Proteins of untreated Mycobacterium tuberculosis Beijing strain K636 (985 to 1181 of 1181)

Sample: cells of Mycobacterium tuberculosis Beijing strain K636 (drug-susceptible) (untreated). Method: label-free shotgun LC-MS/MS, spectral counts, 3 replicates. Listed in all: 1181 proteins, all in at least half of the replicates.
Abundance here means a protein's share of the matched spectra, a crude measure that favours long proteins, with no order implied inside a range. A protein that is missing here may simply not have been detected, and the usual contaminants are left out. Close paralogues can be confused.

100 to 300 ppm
  accA1 Biotin-dependent 3-methylcrotonyl-coenzyme A carboxylase alpha1 subunit
  ackA Acetate kinase
  adhD Putative alcohol dehydrogenase D
  adhE1 Probable zinc-type alcohol dehydrogenase (E subunit) AdhE1
  apeB Probable M18 family aminopeptidase 2
  asnB Putative asparagine synthetase [glutamine-hydrolyzing]
  atsB Probable arylsulfatase AtsB (aryl-sulfate sulphohydrolase) (sulfatase)
  bcpB Putative peroxiredoxin Rv1608c
  bioA Adenosylmethionine-8-amino-7-oxononanoate aminotransferase
  bkdA 3-methyl-2-oxobutanoate dehydrogenase subunit alpha
  CCP43113 Possible conserved secreted protein
  CCP43260 Conserved protein
  CCP43687 Possible bifunctional enzyme: 2-hydroxyhepta-2,4-diene-1,7-dioate isomerase (HHDD isomerase) + cyclase/dehydrase
  CCP43742 Conserved hypothetical protein
  CCP44187 Conserved hypothetical protein
  CCP44217 Probable unidentified antibiotic-transport ATP-binding protein ABC transporter
  CCP44295 Conserved protein
  CCP44335 Conserved protein
  CCP44432 Probable second part of macrolide-transport ATP-binding protein ABC transporter
  CCP44541 Probable oxidoreductase
  CCP44959 1-acylglycerol-3-phosphate O-acyltransferase
  CCP45420 Possible methyltransferase (methylase)
  CCP45658 Probable short-chain type dehydrogenase/reductase
  CCP45760 Conserved protein
  CCP45779 Conserved hypothetical alanine rich protein
  CCP45847 Conserved protein
  CCP45849 Conserved protein
  CCP45886 Possible hydrolase
  CCP46044 GCN5-related N-acetyltransferase, phosphorylase
  CCP46045 Conserved hypothetical protein
  CCP46047 Conserved hypothetical protein
  CCP46260 Conserved protein
  cdh Probable CDP-diacylglycerol pyrophosphatase
  cgoX Coproporphyrinogen III oxidase
  cobH Precorrin-8X methylmutase
  cobIJ Cobalamin biosynthesis protein CobIJ
  cwsA Cell wall synthesis protein CwsA
  cysM O-phosphoserine sulfhydrylase
  darG DNA ADP-ribosyl glycohydrolase
  dprE1 Decaprenylphosphoryl-beta-D-ribose oxidase
  dxs 1-deoxy-D-xylulose-5-phosphate synthase
  efp Elongation factor P
  egtC Gamma-glutamyl-hercynylcysteine sulfoxide hydrolase
  fbpA Diacylglycerol acyltransferase/mycolyltransferase Ag85A
  ftsY Signal recognition particle receptor FtsY
  ggtA Probable bifunctional acylase GgtA: cephalosporin acylase (GL-7ACA acylase) + gamma-glutamyltranspeptidase (GGT)
  glpQ2 Probable glycerophosphodiester phosphodiesterase 2
  gpgP Glucosyl-3-phosphoglycerate phosphatase
  hemE Uroporphyrinogen decarboxylase
  hpt Hypoxanthine-guanine phosphoribosyltransferase
  lgt Phosphatidylglycerol--prolipoprotein diacylglyceryl transferase
  ligC DNA ligase C
  lipD Probable lipase LipD
  lipJ Bifunctional lipase/adenylate cyclase LipJ
  lipV Lipase LipV
  lpqI Beta-hexosaminidase LpqI
  lrpA HTH-type transcriptional regulator LrpA
  ltp4 Possible lipid transfer protein or keto acyl-CoA thiolase Ltp4
  mbtI Salicylate synthase
  menG Demethylmenaquinone methyltransferase
  mfd Transcription-repair-coupling factor
  moaE2 Molybdopterin molybdenumtransferase 2
  moeW Possible molybdopterin biosynthesis protein MoeW
  mraZ Transcriptional regulator MraZ
  mshD Mycothiol acetyltransferase
  mtnN 5'-methylthioadenosine/S-adenosylhomocysteine nucleosidase
  nadB L-aspartate oxidase
  papA1 2'-acyl-2-O-sulfo-trehalose (hydroxy)phthioceranyltransferase PapA1
  papA3 Acyltransferase PapA3
  papA5 Phthiocerol/phthiodiolone dimycocerosyl transferase
  patA Phosphatidylinositol mannoside acyltransferase
  pknG Serine/threonine-protein kinase PknG
  pks10 Polyketide synthase-like Pks10
  plcB Phospholipase C B
  pntB Probable NAD(P) transhydrogenase (subunit beta) PntB
  pptT 4'-phosphopantetheinyl transferase PptT
  pra Proline-rich antigen homolog
  pta Phosphate acetyltransferase
  ptrBa Probable protease II PtrBa
  purN Phosphoribosylglycinamide formyltransferase
  qcrB Cytochrome bc1 complex cytochrome b subunit
  recB RecBCD enzyme subunit RecB
  ribF
  rplL Large ribosomal subunit protein bL12
  rplR Large ribosomal subunit protein uL18
  Rv0048c Uncharacterized protein Rv0048c
  Rv0525 Uncharacterized protein Rv0525
  Rv0738 Uncharacterized protein Rv0738
  Rv0785 KsdD-like steroid dehydrogenase Rv0785
  Rv1289 Uncharacterized protein Rv1289
  Rv1319c Uncharacterized protein Rv1319c
  Rv1364c Multidomain regulatory protein Rv1364c
  Rv1366 Uncharacterized protein Rv1366
  Rv1556 Uncharacterized HTH-type transcriptional regulator Rv1556
  Rv1719 HTH-type transcriptional regulator Rv1719
  Rv1830 Uncharacterized HTH-type transcriptional regulator Rv1830
  Rv1856c Putative oxidoreductase Rv1856c
  Rv2228c Bifunctional protein Rv2228c
  Rv2229c Uncharacterized protein Rv2229c
  Rv2250A Protein Rv2250A
  Rv2568c Uncharacterized protein Rv2568c
  Rv3031 Probable 1,4-alpha-glucan branching enzyme Rv3031
  Rv3034c Probable acetyltransferase Rv3034c
  secD Protein translocase subunit SecD
  secF Protein translocase subunit SecF
  sseA Putative thiosulfate sulfurtransferase SseA
  suhB Inositol-1-monophosphatase SuhB
  tatA Sec-independent protein translocase protein TatA
  TB9.4 Conserved protein TB9.4
  thrB Homoserine kinase
  trmB tRNA (guanine-N(7)-)-methyltransferase
  trpG Anthranilate synthase component 2
  tyrA Prephenate dehydrogenase
  ureC Urease subunit alpha

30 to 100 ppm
  amiD Putative amidase AmiD
  atsA Possible arylsulfatase AtsA (aryl-sulfate sulphohydrolase) (arylsulphatase)
  CCP42906 Probable conserved transmembrane protein
  CCP42967 Possible transcriptional regulatory protein (probably TetR-family)
  CCP43046 Possible muconolactone isomerase
  CCP43811 Unknown protein
  CCP43850 Probable membrane glycine and proline rich protein
  CCP43880 Conserved protein
  CCP43990 Probable transmembrane protein
  CCP44280 Probable sugar transferase
  CCP44287 Probable methyltransferase
  CCP44362 Conserved protein
  CCP44634 Conserved hypothetical protein
  CCP44810 Conserved transmembrane protein
  CCP44811 Probable sugar-transport ATP-binding protein ABC transporter
  CCP44815 Conserved protein
  CCP45478 Conserved protein
  CCP45497 Conserved hypothetical protein
  CCP45533 Conserved hypothetical protein
  CCP45855 Conserved protein
  CCP45866 Probable short chain alcohol dehydrogenase/reductase
  CCP46078 Conserved hypothetical protein
  CCP46517 Possible conserved membrane protein
  CCP46660 Hypothetical protein
  ceoB TRK system potassium uptake protein CeoB
  cobL Precorrin-6Y C(5,15)-methyltransferase [decarboxylating]
  csoR Copper-sensing transcriptional repressor CsoR
  cyp125 Steroid C26-monooxygenase
  cysG
  darT DNA ADP-ribosyl transferase
  dxr 1-deoxy-D-xylulose 5-phosphate reductoisomerase
  espL ESX-1 secretion-associated protein EspL
  fabG2 Uncharacterized oxidoreductase Rv1350
  fadD1 Possible fatty-acid-CoA ligase FadD1 (fatty-acid-CoA synthetase) (fatty-acid-CoA synthase)
  fadD8 Medium/long-chain-fatty-acid--CoA ligase FadD8
  fadE20 Probable acyl-CoA dehydrogenase FadE20
  fadE31 Probable acyl-CoA dehydrogenase FadE31
  fadE32 Probable acyl-CoA dehydrogenase FadE32
  ftsH ATP-dependent zinc metalloprotease FtsH
  glyA2 Serine hydroxymethyltransferase 2
  gpsA2 Glycerol-3-phosphate dehydrogenase [NAD(P)+] 2
  helZ Probable helicase HelZ
  ipdE1 Acyl-CoA dehydrogenase IpdE1
  ligB DNA ligase B
  lppZ Probable conserved lipoprotein LppZ
  lprA Lipoprotein LprA
  lprG Lipoarabinomannan carrier protein LprG
  map-1 Methionine aminopeptidase 1
  metXA Homoserine O-acetyltransferase
  mhuD Heme oxygenase (mycobilin-producing)
  mmpL3 Trehalose monomycolate exporter MmpL3
  moaC2 Cyclic pyranopterin monophosphate synthase 2
  mpt64 Immunogenic protein MPT64
  mutT1 8-oxo-(d)GTP phosphatase
  narH Probable respiratory nitrate reductase (beta chain) NarH
  nuoI NADH-quinone oxidoreductase subunit I
  orn Oligoribonuclease
  oxyS Oxidative stress response regulatory protein OxyS
  PE_PGRS3 PE-PGRS family protein PE_PGRS3
  pimA Phosphatidyl-myo-inositol mannosyltransferase
  ppiB Probable peptidyl-prolyl cis-trans isomerase B
  priA Probable replication restart protein PriA
  pstP Serine/threonine protein phosphatase PstP
  rraA Putative 4-hydroxy-4-methyl-2-oxoglutarate aldolase
  rskA Anti-sigma-K factor RskA
  rsmI Ribosomal RNA small subunit methyltransferase I
  Rv0007 Uncharacterized protein Rv0007
  Rv0479c Uncharacterized protein Rv0479c
  Rv0634A Uncharacterized protein Rv0634A
  Rv1341 dITP/XTP pyrophosphatase
  Rv1481 UPF0353 protein Rv1481
  Rv1502 Uncharacterized protein Rv1502
  Rv1509 Uncharacterized protein Rv1509
  Rv2090 5'-3' exonuclease
  Rv2285 Putative diacyglycerol O-acyltransferase Rv2285
  Rv2775 Probable N-acetyltransferase Rv2775
  Rv3767c Putative S-adenosyl-L-methionine-dependent methyltransferase Rv3767c
  sseB Putative thiosulfate sulfurtransferase SseB
  sugC Trehalose import ATP-binding protein SugC
  tgs4 Probable diacyglycerol O-acyltransferase Tgs4
  truA tRNA pseudouridine synthase A
  truB tRNA pseudouridine synthase B
  uppS Decaprenyl diphosphate synthase